== Small nuclear ribonucleoprotein-associated protein N (SNRPN) in Macaca fascicularis ==

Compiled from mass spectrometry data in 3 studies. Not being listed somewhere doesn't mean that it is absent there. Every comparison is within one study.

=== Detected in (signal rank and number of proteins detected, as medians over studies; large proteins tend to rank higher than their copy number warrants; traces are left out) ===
* liver	no. 1500 of 4300 (1 study)
* cerebral cortex	no. 2500 of 5300 (1 study)
* spinal cord	no. 2700 of 5200 (1 study)

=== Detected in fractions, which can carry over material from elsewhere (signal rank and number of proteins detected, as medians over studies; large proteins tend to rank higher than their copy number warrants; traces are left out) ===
* cerebral cortex, synaptosomes	no. 1400 of 7900 (1 study)